## Protein C10 (C12orf57) in Gallus gallus [A0A8V0ZT58]

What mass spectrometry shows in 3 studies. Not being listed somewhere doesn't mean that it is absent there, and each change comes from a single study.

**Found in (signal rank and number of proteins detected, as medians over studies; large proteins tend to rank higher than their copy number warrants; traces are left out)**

- brain: #1600 of 6300 (1 study)
- DT40 cells: #3400 of 6100 (1 study)
- liver: #3600 of 5300 (1 study)